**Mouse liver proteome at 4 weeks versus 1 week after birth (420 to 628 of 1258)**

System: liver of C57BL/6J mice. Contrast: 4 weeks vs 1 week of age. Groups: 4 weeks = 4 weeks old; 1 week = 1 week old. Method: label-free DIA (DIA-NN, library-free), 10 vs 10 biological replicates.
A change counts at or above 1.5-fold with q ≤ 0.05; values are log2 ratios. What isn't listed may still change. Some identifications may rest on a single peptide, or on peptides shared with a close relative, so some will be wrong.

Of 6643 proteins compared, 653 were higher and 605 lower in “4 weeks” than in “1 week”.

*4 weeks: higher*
Dimethylaniline monooxygenase [N-oxide-forming] 2 (Fmo2): +1.5, 10/10 agree; Glycogen phosphorylase, muscle form (Pygm): +1.5, 10/10 agree; Cytochrome P450 3A (Cyp3a44): +1.5, 10/10 agree; 2'-5'-oligoadenylate synthase-like protein 1 (Oasl1): +1.5, 10/10 agree; Cytidine monophosphate-N-acetylneuraminic acid hydroxylase (Cmah): +1.5, 10/10 agree; Regulator of microtubule dynamics protein 2 (Rmdn2): +1.5, 10/10 agree; Ornithine transcarbamylase, mitochondrial (Otc): +1.5, 10/10 agree; Heat shock protein beta-8 (Hspb8): +1.4, 10/10 agree; Superoxide dismutase [Mn], mitochondrial (Sod2): +1.4, 10/10 agree; Keratin, type II cytoskeletal 7 (Krt7): +1.4, 10/10 agree; Glutaryl-CoA dehydrogenase, mitochondrial (Gcdh): +1.4, 10/10 agree; Squalene synthase (Fdft1): +1.4, 10/10 agree; Arylamine N-acetyltransferase 2 (Nat2): +1.4, 10/10 agree; Sarcosine dehydrogenase, mitochondrial (Sardh): +1.4, 10/10 agree; ATP-binding cassette sub-family C member 3 (Abcc3): +1.4, 10/10 agree; Aldo-keto reductase a (Akr1c12): +1.4, 10/10 agree; Villin-like protein (Vill): +1.4, 7/7 agree; Heat shock protein 105 kDa (Hsph1): +1.4, 10/10 agree; Isocitrate dehydrogenase [NADP] cytoplasmic (Idh1): +1.4, 10/10 agree; Cis-retinol/3alpha hydroxysterol short-chain dehydrogenase-like protein (Rdh16f2): +1.4, 10/10 agree; NADH dehydrogenase [ubiquinone] 1 alpha subcomplex assembly factor 3 (Ndufaf3): +1.4, 10/10 agree; Platelet-activating factor acetylhydrolase 2, cytoplasmic (Pafah2): +1.4, 10/10 agree; 5-hydroxymethyl-dUMP N-hydrolase (Dnph1): +1.4, 10/10 agree; GTP:AMP phosphotransferase AK3, mitochondrial (Ak3): +1.4, 10/10 agree.
C2 domain-containing protein 2 (C2cd2): +1.4, 10/10 agree; Tricarboxylate transport protein, mitochondrial (Slc25a1): +1.4, 10/10 agree; Ribosyldihydronicotinamide dehydrogenase [quinone] (Nqo2): +1.4, 10/10 agree; Carotenoid-cleaving dioxygenase, mitochondrial (Bco2): +1.4, 10/10 agree; Pleckstrin homology-like domain family A member 1 (Phlda1): +1.4, 10/10 agree; Catechol O-methyltransferase (Comt): +1.4, 10/10 agree; Serine/threonine-protein kinase Sgk2 (Sgk2): +1.4, 10/10 agree; Thiol S-methyltransferase TMT1B (Tmt1b): +1.4, 10/10 agree; Cell cycle control protein 50A (Tmem30a): +1.4, 10/10 agree; Mitochondrial antiviral-signaling protein (Mavs): +1.4, 10/10 agree; Cystathionine gamma-lyase (Cth): +1.4, 10/10 agree; GTP cyclohydrolase 1 (Gch1): +1.4, 10/10 agree; Sulfite oxidase, mitochondrial (Suox): +1.3, 10/10 agree; Sodium- and chloride-dependent betaine transporter (Slc6a12): +1.3, 10/10 agree; Protein Shroom1 (Shroom1): +1.3, 10/10 agree; Protein MTSS 1 (Mtss1): +1.3, 10/10 agree; Integral membrane protein GPR180 (Gpr180): +1.3, 9/9 agree; Band 4.1-like protein 3 (Epb41l3): +1.3, 9/9 agree; 5'-nucleotidase domain-containing protein 3 (Nt5dc3): +1.3, 10/10 agree; Trans-1,2-dihydrobenzene-1,2-diol dehydrogenase (Dhdh): +1.3, 10/10 agree; Homogentisate 1,2-dioxygenase (Hgd): +1.3, 10/10 agree; Coiled-coil-helix-coiled-coil-helix domain-containing protein 2 (Chchd2): +1.3, 10/10 agree; Prostamide/prostaglandin F synthase (Prxl2b): +1.3, 10/10 agree; Carboxylesterase 1E (Ces1e): +1.3, 10/10 agree.
Lactoylglutathione lyase (Glo1): +1.3, 10/10 agree; Mitochondrial peptide methionine sulfoxide reductase (Msra): +1.3, 10/10 agree; SEC14-like protein 4 (Sec14l4): +1.3, 10/10 agree; Lipolysis-stimulated lipoprotein receptor (Lsr): +1.3, 10/10 agree; Estradiol 17 beta-dehydrogenase 5 (Akr1c6): +1.3, 10/10 agree; Single-minded homolog 1 (Sim1): +1.3, 10/10 agree; Kynurenine--oxoglutarate transaminase 1 (Kyat1): +1.3, 10/10 agree; 6-phosphofructo-2-kinase/fructose-2,6-bisphosphatase 1 (Pfkfb1): +1.3, 10/10 agree; Outer kinetochore KNL1 complex subunit ZWINT (Zwint): +1.3, 10/10 agree; Carbohydrate-responsive element-binding protein (Mlxipl): +1.3, 10/10 agree; Antigen-presenting glycoprotein CD1d1 (Cd1d1): +1.3, 10/10 agree; Malate dehydrogenase, cytoplasmic (Mdh1): +1.3, 10/10 agree; Glycerol-3-phosphate acyltransferase 1, mitochondrial (Gpam): +1.3, 10/10 agree; Alpha-aminoadipic semialdehyde synthase, mitochondrial (Aass): +1.2, 10/10 agree; Glutamyl aminopeptidase (Enpep): +1.2, 10/10 agree; Solute carrier family 22 member 27 (Slc22a27): +1.2, 10/10 agree; Putative pre-mRNA-splicing factor ATP-dependent RNA helicase DHX32 (Dhx32): +1.2, 8/8 agree; Cytochrome P450 2J5 (Cyp2j5): +1.2, 10/10 agree; Mevalonate kinase (Mvk): +1.2, 10/10 agree; Solute carrier family 23 member 1 (Slc23a1): +1.2, 10/10 agree; Complex I assembly factor TMEM126B, mitochondrial (Tmem126b): +1.2, 8/8 agree; Optic atrophy 3 protein homolog (Opa3): +1.2, 10/10 agree; Mid1-interacting protein 1 (Mid1ip1): +1.2, 10/10 agree; Adenosine kinase (Adk): +1.2, 10/10 agree.
UDP-glucuronosyltransferase (Ugt2b1): +1.2, 10/10 agree; Alpha-tocopherol transfer protein (Ttpa): +1.2, 10/10 agree; Alpha-amylase 1 (Amy1): +1.2, 10/10 agree; Acetyl-CoA acetyltransferase, cytosolic (Acat2): +1.2, 10/10 agree; Protein mono-ADP-ribosyltransferase PARP8 (Parp8): +1.2, 10/10 agree; Delta-aminolevulinic acid dehydratase (Alad): +1.2, 10/10 agree; Glutathione S-transferase theta-1 (Gstt1): +1.2, 10/10 agree; Squalene monooxygenase (Sqle): +1.2, 10/10 agree; Citrate synthase, mitochondrial (Cs): +1.2, 10/10 agree; Kynureninase (Kynu): +1.2, 10/10 agree; Lathosterol oxidase (Sc5d): +1.2, 10/10 agree; Mitochondrial ornithine transporter 1 (Slc25a15): +1.2, 10/10 agree; Long-chain-fatty-acid--CoA ligase 4 (Acsl4): +1.2, 10/10 agree; Cytochrome P450 2A12 (Cyp2a12): +1.2, 10/10 agree; UDP-glucuronosyltransferase 3A1 (Ugt3a1): +1.2, 10/10 agree; Transmembrane protein 19 (Tmem19): +1.2, 10/10 agree; 5-hydroxyisourate hydrolase (Urah): +1.2, 10/10 agree; Required for excision 1-B domain-containing protein (Rex1bd): +1.2, 10/10 agree; L-2-hydroxyglutarate dehydrogenase, mitochondrial (L2hgdh): +1.2, 10/10 agree; Transmembrane protein 160 (Tmem160): +1.2, 10/10 agree; Hypermethylated in cancer 2 protein (Hic2): +1.2, 10/10 agree; Glycine N-acyltransferase-like protein Keg1 (Keg1): +1.2, 10/10 agree; BAG family molecular chaperone regulator 3 (Bag3): +1.2, 10/10 agree; Methylmalonate-semialdehyde/malonate-semialdehyde dehydrogenase [acylating], mitochondrial (Aldh6a1): +1.1, 10/10 agree.
Pyruvate kinase PKLR (Pklr): +1.1, 10/10 agree; Acyl-coenzyme A thioesterase 13 (Acot13): +1.1, 10/10 agree; Sulfotransferase 1B1 (Sult1b1): +1.1, 10/10 agree; Plexin-D1 (Plxnd1): +1.1, 4/4 agree; L-xylulose reductase (Dcxr): +1.1, 10/10 agree; Short/branched chain specific acyl-CoA dehydrogenase, mitochondrial (Acadsb): +1.1, 10/10 agree; LIM and senescent cell antigen-like-containing domain protein 2 (Lims2): +1.1, 10/10 agree; Methionine-R-sulfoxide reductase B1 (Msrb1): +1.1, 10/10 agree.

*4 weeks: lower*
E3 ubiquitin-protein ligase CHIP (Stub1): -1.2, 10/10 agree; Sialoadhesin (Siglec1): -1.2, 10/10 agree; Serpin H1 (Serpinh1): -1.2, 10/10 agree; Transferrin receptor protein 1 (Tfrc): -1.2, 10/10 agree; DNA polymerase delta catalytic subunit (Pold1): -1.2, 9/10 agree; Mammalian ependymin-related protein 1 (Epdr1): -1.2, 10/10 agree; Beta-galactoside alpha-2,6-sialyltransferase 1 (St6gal1): -1.2, 10/10 agree; Peptidyl-prolyl cis-trans isomerase FKBP9 (Fkbp9): -1.2, 10/10 agree; CD44 antigen (Cd44): -1.2, 10/10 agree; Macrophage-capping protein (Capg): -1.2, 10/10 agree.
Nestin (Nes): -1.2, 7/7 agree; Aldose reductase-related protein 2 (Akr1b8): -1.2, 10/10 agree; Integrin beta-2 (Itgb2): -1.2, 10/10 agree; Thioredoxin-related transmembrane protein 4 (Tmx4): -1.2, 10/10 agree; Alpha-N-acetylgalactosaminidase (Naga): -1.2, 10/10 agree; Carbonic anhydrase 1 (Ca1): -1.2, 3/3 agree; Dolichyl pyrophosphate Glc1Man9GlcNAc2 alpha-1,3-glucosyltransferase (Alg8): -1.2, 3/3 agree; Ras-related protein Rab-30 (Rab30): -1.2, 8/8 agree; Vasodilator-stimulated phosphoprotein (Vasp): -1.2, 10/10 agree; Proto-oncogene vav (Vav1): -1.2, 6/6 agree.
L-lactate dehydrogenase A chain (Ldha): -1.2, 10/10 agree; Receptor-type tyrosine-protein phosphatase C (Ptprc): -1.2, 10/10 agree; Collagen alpha-1(XVIII) chain (Col18a1): -1.2, 10/10 agree; Galectin-1 (Lgals1): -1.2, 10/10 agree; BTB/POZ domain-containing protein KCTD12 (Kctd12): -1.2, 10/10 agree; Beta,beta-carotene 15,15'-dioxygenase (Bco1): -1.2, 6/6 agree; Hemoglobin subunit alpha (Hba): -1.2, 10/10 agree; Proliferating cell nuclear antigen (Pcna): -1.2, 10/10 agree; Serine/arginine-rich splicing factor 9 (Srsf9): -1.2, 10/10 agree; Macrophage colony-stimulating factor 1 receptor (Csf1r): -1.2, 9/9 agree.
Protein kinase C alpha type (Prkca): -1.2, 7/7 agree; Adenine nucleotide translocase lysine N-methyltransferase (Antkmt): -1.2, 9/9 agree; Gamma-glutamyl hydrolase (Ggh): -1.2, 4/4 agree; Glycine amidinotransferase, mitochondrial (Gatm): -1.2, 10/10 agree; Pyruvate kinase PKM (Pkm): -1.1, 10/10 agree; Coactosin-like protein (Cotl1): -1.1, 10/10 agree; Proto-oncogene tyrosine-protein kinase Src (Src): -1.1, 8/8 agree; Bridging integrator 2 (Bin2): -1.1, 10/10 agree; Pyrroline-5-carboxylate reductase 2 (Pycr2): -1.1, 10/10 agree; ADP-ribosylhydrolase ARH1 (Adprh): -1.1, 10/10 agree.
Calcium/calmodulin-dependent protein kinase type 1 (Camk1): -1.1, 10/10 agree; Docking protein 2 (Dok2): -1.1, 6/6 agree; ERO1-like protein alpha (Ero1a): -1.1, 10/10 agree; TBC1 domain family member 2B (Tbc1d2b): -1.1, 10/10 agree; Apolipoprotein A-I (Apoa1): -1.1, 10/10 agree; GTP-binding protein (Ifi47): -1.1, 10/10 agree; Chromobox protein homolog 5 (Cbx5): -1.1, 8/8 agree; F-box only protein 40 (Fbxo40): -1.1, 8/8 agree; Adhesion G protein-coupled receptor E1 (Adgre1): -1.1, 5/5 agree; Putative helicase MOV-10 (Mov10): -1.1, 10/10 agree.
Neurocalcin-delta (Ncald): -1.1, 9/10 agree; ADP-ribosylation factor GTPase-activating protein 3 (Arfgap3): -1.1, 8/9 agree; Brain acid soluble protein 1 (Basp1): -1.1, 10/10 agree; Trimethyllysine dioxygenase, mitochondrial (Tmlhe): -1.1, 10/10 agree; DNA mismatch repair protein Msh6 (Msh6): -1.1, 10/10 agree; Alpha-1,3-mannosyl-glycoprotein 2-beta-N-acetylglucosaminyltransferase (Mgat1): -1.1, 10/10 agree; D-beta-hydroxybutyrate dehydrogenase, mitochondrial (Bdh1): -1.1, 10/10 agree; Profilin-2 (Pfn2): -1.1, 7/7 agree; Pro-interleukin-16 (Il16): -1.1, 10/10 agree; Polyprenol dehydrogenase (Dhrsx): -1.1, 9/9 agree.
Saccharopine dehydrogenase-like oxidoreductase (Sccpdh): -1.1, 8/8 agree; V-type proton ATPase 116 kDa subunit a 2 (Atp6v0a2): -1.1, 7/7 agree; Mitochondrial adenyl nucleotide antiporter SLC25A24 (Slc25a24): -1.1, 9/9 agree; Nuclear factor NF-kappa-B p100 subunit (Nfkb2): -1.1, 7/7 agree; Anoctamin-6 (Ano6): -1.1, 9/10 agree; Reticulocalbin-2 (Rcn2): -1.1, 10/10 agree; RNA-binding motif, single-stranded-interacting protein 1 (Rbms1): -1.1, 10/10 agree; Fatty acid-binding protein, adipocyte (Fabp4): -1.1, 10/10 agree; Cysteine sulfinic acid decarboxylase (Csad): -1.1, 10/10 agree; Rho GDP-dissociation inhibitor 2 (Arhgdib): -1.1, 10/10 agree.
Carnitine O-acetyltransferase (Crat): -1.1, 10/10 agree; TP53-binding protein 1 (Tp53bp1): -1.1, 8/8 agree; Arylsulfatase B (Arsb): -1.1, 10/10 agree; Heterogeneous nuclear ribonucleoprotein A0 (Hnrnpa0): -1.1, 10/10 agree; Hematopoietic lineage cell-specific protein (Hcls1): -1.1, 10/10 agree; N-acetylgalactosamine-6-sulfatase (Galns): -1.1, 10/10 agree; Macrosialin (Cd68): -1.0, 10/10 agree; Nuclear autoantigenic sperm protein (Nasp): -1.0, 10/10 agree; Ras-specific guanine nucleotide-releasing factor RalGPS2 (Ralgps2): -1.0, 5/5 agree; BAG family molecular chaperone regulator 1 (Bag1): -1.0, 10/10 agree.
CYFIP-related Rac1 interactor B (Cyrib): -1.0, 10/10 agree; Hexokinase-1 (Hk1): -1.0, 10/10 agree; Huntingtin-interacting protein 1-related protein (Hip1r): -1.0, 10/10 agree; Rho guanine nucleotide exchange factor 16 (Arhgef16): -1.0, 9/9 agree; Anaphase-promoting complex subunit 1 (Anapc1): -1.0, 6/7 agree; Peroxidasin homolog (Pxdn): -1.0, 3/3 agree; Phosphatidylserine decarboxylase proenzyme, mitochondrial (Pisd): -1.0, 10/10 agree; Sperm microtubule associated protein 2-like (Spmap2l): -1.0, 8/8 agree; Fibulin-5 (Fbln5): -1.0, 10/10 agree; Beta-arrestin-2 (Arrb2): -1.0, 10/10 agree.
SUN domain-containing protein 2 (Sun2): -1.0, 10/10 agree; Protein NDRG1 (Ndrg1): -1.0, 10/10 agree; Myeloid-associated differentiation marker (Myadm): -1.0, 10/10 agree; Ezrin (Ezr): -1.0, 10/10 agree; Filamin-A (Flna): -1.0, 9/10 agree; Jupiter microtubule associated homolog 1 (Jpt1): -1.0, 10/10 agree; Pituitary tumor-transforming gene 1 protein-interacting protein (Pttg1ip): -1.0, 10/10 agree; Desmin (Des): -1.0, 10/10 agree; Lymphatic vessel endothelial hyaluronic acid receptor 1 (Lyve1): -1.0, 10/10 agree; Galectin-3 (Lgals3): -1.0, 10/10 agree.
Hydroxyproline dehydrogenase (Prodh2): -1.0, 10/10 agree; Procollagen C-endopeptidase enhancer 1 (Pcolce): -1.0, 10/10 agree; Ras-related protein Rab-8B (Rab8b): -1.0, 10/10 agree; Leucine-rich repeat and calponin homology domain-containing protein 1 (Lrch1): -1.0, 5/5 agree; Glycolipid transfer protein (Gltp): -1.0, 5/5 agree.